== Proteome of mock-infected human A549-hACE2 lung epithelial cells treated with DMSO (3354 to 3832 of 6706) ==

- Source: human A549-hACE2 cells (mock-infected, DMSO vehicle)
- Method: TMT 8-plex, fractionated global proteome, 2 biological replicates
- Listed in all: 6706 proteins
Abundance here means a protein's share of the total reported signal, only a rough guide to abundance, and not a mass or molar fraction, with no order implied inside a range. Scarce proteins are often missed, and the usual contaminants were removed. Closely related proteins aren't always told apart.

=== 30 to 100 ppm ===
ABCB1 (ATP-dependent translocase ABCB1); ABCB10 (ATP-binding cassette sub-family B member 10, mitochondrial); ABCB6 (ATP-binding cassette sub-family B member 6); ABCB8 (Mitochondrial potassium channel ATP-binding subunit); ACADS (Short-chain specific acyl-CoA dehydrogenase, mitochondrial); ACAP2 (Arf-GAP with coiled-coil, ANK repeat and PH domain-containing protein 2); ACSF2 (Medium-chain acyl-CoA ligase ACSF2, mitochondrial); ADAM17 (Disintegrin and metalloproteinase domain-containing protein 17); AIDA (Axin interactor, dorsalization-associated protein); AKAP10 (A-kinase anchor protein 10, mitochondrial); AKAP17A (A-kinase anchor protein 17A); AKR1D1 (Aldo-keto reductase family 1 member D1); ALG1 (Chitobiosyldiphosphodolichol beta-mannosyltransferase); ALKBH5 (RNA demethylase ALKBH5); ANKRD28 (Serine/threonine-protein phosphatase 6 regulatory ankyrin repeat subunit A); AP1S1 (AP-1 complex subunit sigma-1A); APAF1 (Apoptotic protease-activating factor 1); ARAP1 (Arf-GAP with Rho-GAP domain, ANK repeat and PH domain-containing protein 1); ARB2A (Cotranscriptional regulator ARB2A); ARHGAP17 (Rho GTPase-activating protein 17); ARHGAP5 (Rho GTPase-activating protein 5); ARL2BP (ADP-ribosylation factor-like protein 2-binding protein); ARMC1 (Armadillo repeat-containing protein 1); ARMC8 (Armadillo repeat-containing protein 8); ARMCX3 (Armadillo repeat-containing X-linked protein 3); ARMH3 (Armadillo-like helical domain-containing protein 3); ARPC5L (Actin-related protein 2/3 complex subunit 5-like protein); ASAP2 (Arf-GAP with SH3 domain, ANK repeat and PH domain-containing protein 2).
ASCC2 (Activating signal cointegrator 1 complex subunit 2); ASL (Argininosuccinate lyase); ATG16L1 (Autophagy-related protein 16-1); ATG5 (Autophagy protein 5); ATP5F1E (ATP synthase F(1) complex subunit epsilon, mitochondrial); ATP5MJ (ATP synthase F(0) complex subunit j, mitochondrial); ATP5PF (ATP synthase peripheral stalk subunit F6, mitochondrial); ATP6V1G1 (V-type proton ATPase subunit G 1); ATP7A (Copper-transporting ATPase 1); ATPAF2 (ATP synthase mitochondrial F1 complex assembly factor 2); AURKA (Aurora kinase A); B4GALT1 (Beta-1,4-galactosyltransferase 1); BABAM2 (BRISC and BRCA1-A complex member 2); BAD (Bcl2-associated agonist of cell death); BAX (Apoptosis regulator BAX); BCAS3 (BCAS3 microtubule associated cell migration factor); BCKDHA (2-oxoisovalerate dehydrogenase subunit alpha, mitochondrial); BCL9L (B-cell CLL/lymphoma 9-like protein); BECN1 (Beclin-1); BPHL (Serine hydrolase BPHL); BRAT1 (Integrator complex assembly factor BRAT1); BRCC3 (Lys-63-specific deubiquitinase BRCC36); BRK1 (Protein BRICK1); C1D (Nuclear nucleic acid-binding protein C1D); C9orf78 (Splicing factor C9orf78); CAMSAP1 (Calmodulin-regulated spectrin-associated protein 1); CASTOR2 (Cytosolic arginine sensor for mTORC1 subunit 2); CBR3 (Carbonyl reductase [NADPH] 3).
CCDC12 (Coiled-coil domain-containing protein 12); CCDC9 (Coiled-coil domain-containing protein 9); CCDC97 (Coiled-coil domain-containing protein 97); CCNH (Cyclin-H); CCS (Copper chaperone for superoxide dismutase); CD47 (Leukocyte surface antigen CD47); CDC42EP4 (Cdc42 effector protein 4); CDH19 (Cadherin-19); CDK9 (Cyclin-dependent kinase 9); CDS2 (Phosphatidate cytidylyltransferase 2); CEBPB (CCAAT/enhancer-binding protein beta); CEND1 (Cell cycle exit and neuronal differentiation protein 1); CEP97 (Centrosomal protein of 97 kDa); CGN (Cingulin); CHCHD2/CHCHD2P9 (Coiled-coil-helix-coiled-coil-helix domain-containing protein 2); CHUK (Inhibitor of nuclear factor kappa-B kinase subunit alpha); CKS1B (Cyclin-dependent kinases regulatory subunit 1); CLCC1 (Chloride channel CLIC-like protein 1); CLPTM1L (Lipid scramblase CLPTM1L); CLYBL (Citramalyl-CoA lyase, mitochondrial); CMC1 (COX assembly mitochondrial protein homolog); CMC2 (COX assembly mitochondrial protein 2 homolog); CMSS1 (Protein CMSS1); CNNM3 (Metal transporter CNNM3); COASY (Bifunctional coenzyme A synthase); COG2 (Conserved oligomeric Golgi complex subunit 2); COG8 (Conserved oligomeric Golgi complex subunit 8); COMMD10 (COMM domain-containing protein 10).
COX17 (Cytochrome c oxidase copper chaperone); COX20 (Cytochrome c oxidase assembly protein COX20, mitochondrial); CSGALNACT1 (Chondroitin sulfate N-acetylgalactosaminyltransferase 1); CTSC (Dipeptidyl peptidase 1); CXorf38 (Uncharacterized protein CXorf38); CYB5A (Cytochrome b5); DBR1 (Lariat debranching enzyme); DCAF8 (DDB1- and CUL4-associated factor 8); DCUN1D5 (DCN1-like protein 5); DCXR (L-xylulose reductase); DDHD2 (Triacylglycerol hydrolase DDHD2); DDI2 (Protein DDI1 homolog 2); DDRGK1 (DDRGK domain-containing protein 1); DERL1 (Derlin-1); DHPS (Deoxyhypusine synthase); DHX34 (Probable ATP-dependent RNA helicase DHX34); DLGAP5 (Disks large-associated protein 5); DNAJB14 (DnaJ homolog subfamily B member 14); DNAJB6 (DnaJ homolog subfamily B member 6); DNAJC19 (Mitochondrial import inner membrane translocase subunit TIM14); DNPH1 (5-hydroxymethyl-dUMP N-hydrolase); DOCK11 (Dedicator of cytokinesis protein 11); DPP9 (Dipeptidyl peptidase 9); DSN1 (Kinetochore-associated protein DSN1 homolog); DUS3L (tRNA-dihydrouridine(47) synthase [NAD(P)(+)]-like); DUSP12 (Dual specificity protein phosphatase 12); ECD (Protein ecdysoneless homolog); ECT2 (Protein ECT2).
EDC3 (Enhancer of mRNA-decapping protein 3); EED (Polycomb protein EED); EIF4A2 (Eukaryotic initiation factor 4A-II); EIPR1 (EARP and GARP complex-interacting protein 1); ELF3 (ETS-related transcription factor Elf-3); ELMO1 (Engulfment and cell motility protein 1); ELP2 (Elongator complex protein 2); ELP3 (Elongator complex protein 3); ELP4 (Elongator complex protein 4); EMC4 (ER membrane protein complex subunit 4); ENDOD1 (Endonuclease domain-containing 1 protein); ENY2 (Transcription and mRNA export factor ENY2); EPHA2 (Ephrin type-A receptor 2); EPHB4 (Ephrin type-B receptor 4); EPN2 (Epsin-2); ERCC2 (General transcription and DNA repair factor IIH helicase subunit XPD); ERGIC2 (Endoplasmic reticulum-Golgi intermediate compartment protein 2); ERI1 (3'-5' exoribonuclease 1); ERI3 (ERI1 exoribonuclease 3); ETFDH (Electron transfer flavoprotein-ubiquinone oxidoreductase, mitochondrial); EXD2 (Exonuclease 3'-5' domain-containing protein 2); EXOSC4 (Exosome complex component RRP41); FA2H (Fatty acid 2-hydroxylase); FAM120C (Constitutive coactivator of PPAR-gamma-like protein 2); FAU (Ubiquitin-like FUBI-ribosomal protein eS30 fusion protein); FGF2 (Fibroblast growth factor 2); FIS1 (Mitochondrial fission 1 protein); FLAD1 (FAD synthase).
FN3KRP (Ketosamine-3-kinase); FOXK2 (Forkhead box protein K2); FRG1 (Protein FRG1); FTL (Ferritin light chain); GABRA5 (Gamma-aminobutyric acid receptor subunit alpha-5); GADD45GIP1 (Large ribosomal subunit protein mL64); GALNS (N-acetylgalactosamine-6-sulfatase); GATB (Glutamyl-tRNA(Gln) amidotransferase subunit B, mitochondrial); GCC1 (GRIP and coiled-coil domain-containing protein 1); GDAP1 (Ganglioside-induced differentiation-associated protein 1); GET4 (Golgi to ER traffic protein 4 homolog); GFM2 (Ribosome-releasing factor 2, mitochondrial); GLA (Alpha-galactosidase A); GMPPA (Mannose-1-phosphate guanylyltransferase regulatory subunit alpha); GNAQ (Guanine nucleotide-binding protein G(q) subunit alpha); GNB1L (Guanine nucleotide-binding protein subunit beta-like protein 1); GOLGA7 (Golgin subfamily A member 7); GOSR1 (Golgi SNAP receptor complex member 1); GPATCH1 (G patch domain-containing protein 1); GPATCH4 (G patch domain-containing protein 4); GPX8 (Probable glutathione peroxidase 8); GSK3B (Glycogen synthase kinase-3 beta); GSKIP (GSK3B-interacting protein); GSTM4/GSTM1 (Glutathione S-transferase Mu 4); GTF2A1 (Transcription initiation factor IIA subunit 1); GTF2H1 (General transcription factor IIH subunit 1); HACL1 (2-hydroxyacyl-CoA lyase 1); HAVCR1 (Hepatitis A virus cellular receptor 1).
HDAC4 (Histone deacetylase 4); HEATR3 (HEAT repeat-containing protein 3); HGH1 (Protein HGH1 homolog); HIKESHI (Protein Hikeshi); HINT3 (Adenosine 5'-monophosphoramidase HINT3); HMGN2 (Non-histone chromosomal protein HMG-17); HPS3 (BLOC-2 complex member HPS3); HPS6 (BLOC-2 complex member HPS6); IMP4 (U3 small nucleolar ribonucleoprotein protein IMP4); IMUP (Immortalization up-regulated protein); INTS10 (Integrator complex subunit 10); INTS14 (Integrator complex subunit 14); IPO8 (Importin-8); ISYNA1 (Inositol-3-phosphate synthase 1); ITCH (E3 ubiquitin-protein ligase Itchy homolog); ITM2B (Integral membrane protein 2B); IVNS1ABP (Influenza virus NS1A-binding protein); KDM2A (Lysine-specific demethylase 2A); KGD4 (Alpha-ketoglutarate dehydrogenase component 4); KIF2C (Kinesin-like protein KIF2C); KLC4 (Kinesin light chain 4); KRR1 (KRR1 small subunit processome component homolog); KRT19 (Keratin, type I cytoskeletal 19); LAMB2 (Laminin subunit beta-2); LAMTOR5 (Ragulator complex protein LAMTOR5); LDAH (Lipid droplet-associated hydrolase); LRP1 (Prolow-density lipoprotein receptor-related protein 1); LRWD1 (Leucine-rich repeat and WD repeat-containing protein 1).
LSM1 (U6 snRNA-associated Sm-like protein LSm1); LSR (Lipolysis-stimulated lipoprotein receptor); LTV1 (Protein LTV1 homolog); LXN (Latexin); LYRM7 (Complex III assembly factor LYRM7); LZTFL1 (Leucine zipper transcription factor-like protein 1); MADD (MAP kinase-activating death domain protein); MAN2B1 (Lysosomal alpha-mannosidase); MAP1LC3B/MAP1LC3B2/MAP1LC3A (Microtubule-associated protein 1 light chain 3 beta); MAP4K4 (Mitogen-activated protein kinase kinase kinase kinase 4); MAP7D3 (MAP7 domain-containing protein 3); MAPRE3 (Microtubule-associated protein RP/EB family member 3); MBOAT7 (Membrane-bound acylglycerophosphatidylinositol O-acyltransferase MBOAT7); MCAT (Malonyl-CoA-acyl carrier protein transacylase, mitochondrial); MCUR1 (Mitochondrial calcium uniporter regulator 1); MDC1 (Mediator of DNA damage checkpoint protein 1); MFAP1 (Microfibrillar-associated protein 1); MGAT1 (Alpha-1,3-mannosyl-glycoprotein 2-beta-N-acetylglucosaminyltransferase); MIEN1 (Migration and invasion enhancer 1); MIF4GD (MIF4G domain-containing protein); MIX23 (Protein MIX23); MKRN2 (E3 ubiquitin-protein ligase makorin-2); MLYCD (Malonyl-CoA decarboxylase, mitochondrial); MOB1B/MOB1A (MOB kinase activator 1B); MORF4L2 (Mortality factor 4-like protein 2); MPG (DNA-3-methyladenine glycosylase); MPZL1 (Myelin protein zero-like protein 1); MRPL14 (Large ribosomal subunit protein uL14m).
MRPL16 (Large ribosomal subunit protein uL16m); MRPL22 (Large ribosomal subunit protein uL22m); MRPL28 (Large ribosomal subunit protein bL28m); MRPL30 (Large ribosomal subunit protein uL30m); MRPL53 (Large ribosomal subunit protein mL53); MRPL9 (Large ribosomal subunit protein bL9m); MRPS11 (Small ribosomal subunit protein uS11m); MRPS12 (Small ribosomal subunit protein uS12m); MRPS16 (Small ribosomal subunit protein bS16m); MRPS18A (Large ribosomal subunit protein mL66); MRPS18B (Small ribosomal subunit protein mS40); MSRA (Mitochondrial peptide methionine sulfoxide reductase); MTIF2 (Translation initiation factor IF-2, mitochondrial); MTMR6 (Phosphatidylinositol-3,5-bisphosphate 3-phosphatase MTMR6); MUL1 (Mitochondrial ubiquitin ligase activator of NFKB 1); MYO19 (Unconventional myosin-XIX); NAA16 (N-alpha-acetyltransferase 16, NatA auxiliary subunit); NAA30 (N-alpha-acetyltransferase 30); NACC1 (Nucleus accumbens-associated protein 1); NADSYN1 (Glutamine-dependent NAD(+) synthetase); NDUFA13 (NADH dehydrogenase [ubiquinone] 1 alpha subcomplex subunit 13); NDUFAF5 (Arginine-hydroxylase NDUFAF5, mitochondrial); NDUFB1 (NADH dehydrogenase [ubiquinone] 1 beta subcomplex subunit 1); NDUFB4 (NADH dehydrogenase [ubiquinone] 1 beta subcomplex subunit 4); NDUFB6 (NADH dehydrogenase [ubiquinone] 1 beta subcomplex subunit 6); NDUFB7 (NADH dehydrogenase [ubiquinone] 1 beta subcomplex subunit 7); NDUFS6 (NADH dehydrogenase [ubiquinone] iron-sulfur protein 6, mitochondrial); NFAT5 (Nuclear factor of activated T-cells 5).
NFU1 (NFU1 iron-sulfur cluster scaffold homolog, mitochondrial); NFXL1 (NF-X1-type zinc finger protein NFXL1); NHSL3 (NHS-like protein 3); NIP7 (60S ribosome subunit biogenesis protein NIP7 homolog); NLE1 (Notchless protein homolog 1); NME3 (Nucleoside diphosphate kinase 3); NOA1 (Nitric oxide-associated protein 1); NOL8 (Nucleolar protein 8); NOL9 (Polynucleotide 5'-hydroxyl-kinase NOL9); NPC2 (NPC intracellular cholesterol transporter 2); NPTN (Neuroplastin); NSA2 (Ribosome biogenesis protein NSA2 homolog); NSMCE1 (Non-structural maintenance of chromosomes element 1 homolog); NSMCE4A (Non-structural maintenance of chromosomes element 4 homolog A); NSRP1 (Nuclear speckle splicing regulatory protein 1); NT5DC3 (5'-nucleotidase domain-containing protein 3); NT5E (5'-nucleotidase); NUBP1 (Cytosolic Fe-S cluster assembly factor NUBP1); NUDT16L1 (Tudor-interacting repair regulator protein); NUDT2 (Bis(5'-nucleosyl)-tetraphosphatase [asymmetrical]); NUMBL (Numb-like protein); NUP43 (Nucleoporin Nup43); OAS1 (2'-5'-oligoadenylate synthase 1); OGFOD1 (Prolyl 3-hydroxylase OGFOD1); ORMDL2/ORMDL1 (ORM1-like protein 2); OSBPL1A (Oxysterol-binding protein-related protein 1); OSBPL3 (Oxysterol-binding protein-related protein 3); OSTC (Oligosaccharyltransferase complex subunit OSTC).
OTUD6B (Deubiquitinase OTUD6B); P3H2 (Prolyl 3-hydroxylase 2); PAAF1 (Proteasomal ATPase-associated factor 1); PAK1IP1 (p21-activated protein kinase-interacting protein 1); PARD6B (Partitioning defective 6 homolog beta); PCF11 (Pre-mRNA cleavage complex 2 protein Pcf11); PCIF1 (mRNA (2'-O-methyladenosine-N(6)-)-methyltransferase); PCTP (Phosphatidylcholine transfer protein); PDE1C (Dual specificity calcium/calmodulin-dependent 3',5'-cyclic nucleotide phosphodiesterase 1C); PDE8A (High affinity cAMP-specific and IBMX-insensitive 3',5'-cyclic phosphodiesterase 8A); PELO (Protein pelota homolog); PEX1 (Peroxisomal ATPase PEX1); PEX11B (Peroxisomal membrane protein 11B); PHC2 (Polyhomeotic-like protein 2); PHYH (Phytanoyl-CoA dioxygenase, peroxisomal); PIH1D1 (PIH1 domain-containing protein 1); PITHD1 (PITH domain-containing protein 1); PKP2 (Plakophilin-2); PLEKHA5 (Pleckstrin homology domain-containing family A member 5); PLSCR1 (Phospholipid scramblase 1); PML (Protein PML); POLE (DNA polymerase epsilon catalytic subunit A); POLR1G (DNA-directed RNA polymerase I subunit RPA34); POLR2D (DNA-directed RNA polymerase II subunit RPB4); POLR2I (DNA-directed RNA polymerase II subunit RPB9); POMP (Proteasome maturation protein); PPIL3 (Peptidyl-prolyl cis-trans isomerase-like 3); PPL (Periplakin).
PPP1R2/PPP1R2B (Protein phosphatase inhibitor 2); PPP1R8 (Nuclear inhibitor of protein phosphatase 1); PPP1R9A (Neurabin-1); PPP2R5A (Serine/threonine-protein phosphatase 2A 56 kDa regulatory subunit alpha isoform); PPP2R5C (Serine/threonine-protein phosphatase 2A 56 kDa regulatory subunit gamma isoform); PPT1 (Palmitoyl-protein thioesterase 1); PQBP1 (Polyglutamine-binding protein 1); PRCC (Proline-rich protein PRCC); PRKRIP1 (PRKR-interacting protein 1); PRNP (Major prion protein); PROSER2 (Proline and serine-rich protein 2); PRPF38A (Pre-mRNA-splicing factor 38A); PRPF39 (Pre-mRNA-processing factor 39); PSMB8 (Proteasome subunit beta type-8); PTP4A1 (Protein tyrosine phosphatase type IVA 1); PTPRA (Receptor-type tyrosine-protein phosphatase alpha); PTPRS (Receptor-type tyrosine-protein phosphatase S); PUM2 (Pumilio homolog 2); PYCR1 (Pyrroline-5-carboxylate reductase 1, mitochondrial); PYCR3 (Pyrroline-5-carboxylate reductase 3); PYM1 (Partner of Y14 and mago); QSER1 (Glutamine and serine-rich protein 1); RAB24 (Ras-related protein Rab-24); RAB31 (Ras-related protein Rab-31); RABEP2 (Rab GTPase-binding effector protein 2); RABGEF1 (Rab5 GDP/GTP exchange factor); RABL3 (Rab-like protein 3); RANBP9 (Ran-binding protein 9).
RAP1GAP (Rap1 GTPase-activating protein 1); RAP2C (Ras-related protein Rap-2c); RBKS (Ribokinase); RBM19 (Probable RNA-binding protein 19); RBM33 (RNA-binding protein 33); RBM34 (RNA-binding protein 34); RBX1 (E3 ubiquitin-protein ligase RBX1); REEP5 (Receptor expression-enhancing protein 5); RFT1 (Man(5)GlcNAc(2)-PP-dolichol translocation protein RFT1); RGPD3/RGPD4 (RanBP2-like and GRIP domain-containing protein 3); RHOB (Rho-related GTP-binding protein RhoB); RHOC (Rho-related GTP-binding protein RhoC); RIOK3 (Serine/threonine-protein kinase RIO3); RNASEH2C (Ribonuclease H2 subunit C); RNF13 (E3 ubiquitin-protein ligase RNF13); RNF31 (E3 ubiquitin-protein ligase RNF31); RPL29 (Large ribosomal subunit protein eL29); RPP40 (Ribonuclease P protein subunit p40); RPRD1A (Regulation of nuclear pre-mRNA domain-containing protein 1A); RPS29 (Small ribosomal subunit protein uS14); RPS4Y1 (Small ribosomal subunit protein eS4, Y isoform 1); RPS6KA1 (Ribosomal protein S6 kinase alpha-1); RRAGC (Ras-related GTP-binding protein C); SAMHD1 (Deoxynucleoside triphosphate triphosphohydrolase SAMHD1); SBF1 (Myotubularin-related protein 5); SCAF1 (Splicing factor, arginine/serine-rich 19); SCAF4 (SR-related and CTD-associated factor 4); SCLY (Selenocysteine lyase).
SCPEP1 (Retinoid-inducible serine carboxypeptidase); SDAD1 (Protein SDA1 homolog); SELENOF (Selenoprotein F); SF3B4 (Splicing factor 3B subunit 4); SFXN4 (Sideroflexin-4); SIL1 (Nucleotide exchange factor SIL1); SIRPA (Tyrosine-protein phosphatase non-receptor type substrate 1); SLC1A4 (Neutral amino acid transporter A); SLC22A3 (Solute carrier family 22 member 3); SLC23A2 (Solute carrier family 23 member 2); SLC25A19 (Mitochondrial thiamine pyrophosphate carrier); SLC25A20 (Mitochondrial carnitine/acylcarnitine carrier protein); SLC25A4 (ADP/ATP translocase 1); SLC26A2 (Sulfate transporter); SLC35B2 (Adenosine 3'-phospho 5'-phosphosulfate transporter 1); SLC35F6 (Solute carrier family 35 member F6); SLC38A1 (Sodium-coupled neutral amino acid symporter 1); SLC7A2 (Cationic amino acid transporter 2); SLMAP (Sarcolemmal membrane-associated protein); SLPI (Antileukoproteinase); SMAD4 (Mothers against decapentaplegic homolog 4); SMARCD2 (SWI/SNF-related matrix-associated actin-dependent regulator of chromatin subfamily D member 2); SMN1 (Survival motor neuron protein); SMYD5 (Protein-lysine N-trimethyltransferase SMYD5); SNRPF (Small nuclear ribonucleoprotein F); SNX4 (Sorting nexin-4); SOS1 (Son of sevenless homolog 1); SP100 (Nuclear autoantigen Sp-100).
SPAST (Spastin); SPEN (Msx2-interacting protein); SRGAP2/SRGAP2B (SLIT-ROBO Rho GTPase-activating protein 2); SRSF4 (Serine/arginine-rich splicing factor 4); STAG1 (Cohesin subunit SA-1); STAM2 (Signal transducing adapter molecule 2); STAT5B/STAT5A (Signal transducer and activator of transcription 5B); STEEP1 (STING ER exit protein); STRIP1 (Striatin-interacting protein 1); STRN4 (Striatin-4); STX4 (Syntaxin-4); SUMO1 (Small ubiquitin-related modifier 1); SURF1 (Surfeit locus protein 1); SYNJ2BP-COX16 (Cytochrome c oxidase assembly protein COX16 homolog, mitochondrial); TACC3 (Transforming acidic coiled-coil-containing protein 3); TAP2 (Antigen peptide transporter 2); TAX1BP3 (Tax1-binding protein 3); TBC1D10B (TBC1 domain family member 10B); TBCC (Tubulin-specific chaperone C); TESC (Calcineurin B homologous protein 3); TGOLN2 (Trans-Golgi network integral membrane protein 2); THNSL1 (Threonine synthase-like 1); THOC7 (THO complex subunit 7); THTPA (Thiamine-triphosphatase); THYN1 (Thymocyte nuclear protein 1); TIMM21 (Mitochondrial import inner membrane translocase subunit Tim21); TIMMDC1 (Complex I assembly factor TIMMDC1, mitochondrial); TLE3 (Transducin-like enhancer protein 3).
TLK2 (Serine/threonine-protein kinase tousled-like 2); TMEM205 (Transmembrane protein 205); TMEM230 (Transmembrane protein 230); TOMM5 (Mitochondrial import receptor subunit TOM5 homolog); TOX4 (TOX high mobility group box family member 4); TPD52L1 (Tumor protein D53); TRAPPC4 (Trafficking protein particle complex subunit 4); TRIM21 (E3 ubiquitin-protein ligase TRIM21); TRIM26 (Tripartite motif-containing protein 26); TRIM3 (Tripartite motif-containing protein 3); TRIM4 (E3 ubiquitin-protein ligase TRIM4); TRIM5 (Tripartite motif-containing protein 5); TRMT112 (Multifunctional methyltransferase subunit TRM112-like protein); TRMT61A (tRNA (adenine(58)-N(1))-methyltransferase catalytic subunit TRMT61A); TSC22D2 (TSC22 domain family protein 2); TSEN34 (tRNA-splicing endonuclease subunit Sen34); TSPO (Translocator protein); TTI1 (TELO2-interacting protein 1 homolog); TUBB2A/TUBB2B (Tubulin beta-2A chain); TUT7 (Terminal uridylyltransferase 7); TXNDC9 (Thioredoxin domain-containing protein 9); TXNRD2 (Thioredoxin reductase 2, mitochondrial); UBAC2 (Ubiquitin-associated domain-containing protein 2); UBE2E1/UBE2E2/UBE2E3 (Ubiquitin-conjugating enzyme E2 E1); UBE2G1 (Ubiquitin-conjugating enzyme E2 G1); UBE2Q1 (Ubiquitin-conjugating enzyme E2 Q1); UBE2S (Ubiquitin-conjugating enzyme E2 S); UBFD1 (Ubiquitin domain-containing protein UBFD1).
UBQLN4 (Ubiquilin-4); UBXN7 (UBX domain-containing protein 7); UPF3B (Regulator of nonsense transcripts 3B); UQCC1 (Ubiquinol-cytochrome c reductase complex assembly factor 1); UQCC2 (Ubiquinol-cytochrome c reductase complex assembly factor 2); URGCP (Up-regulator of cell proliferation); URI1 (Unconventional prefoldin RPB5 interactor 1); USP11 (Ubiquitin carboxyl-terminal hydrolase 11); USP22 (Ubiquitin carboxyl-terminal hydrolase 22); VPS13A (Intermembrane lipid transfer protein VPS13A); VPS13D (Intermembrane lipid transfer protein VPS13D); VPS26B (Vacuolar protein sorting-associated protein 26B); VPS39 (Vam6/Vps39-like protein); WASHC3 (WASH complex subunit 3); WDR13 (WD repeat-containing protein 13); WDR18 (WD repeat-containing protein 18); WDR46 (WD repeat-containing protein 46); WDR48 (WD repeat-containing protein 48); WDR77 (Methylosome protein WDR77); WFS1 (Wolframin); WIPF2 (WAS/WASL-interacting protein family member 2); YAP1 (Transcriptional coactivator YAP1); ZC3H13 (Zinc finger CCCH domain-containing protein 13); ZDHHC13 (Palmitoyltransferase ZDHHC13); ZFP91 (E3 ubiquitin-protein ligase ZFP91); ZFYVE16 (Zinc finger FYVE domain-containing protein 16); ZFYVE19 (Abscission/NoCut checkpoint regulator); ZNF148 (Zinc finger protein 148).
ZNF280C (Zinc finger protein 280C); ZNF512 (Zinc finger protein 512); ZNF622 (Cytoplasmic 60S subunit biogenesis factor ZNF622).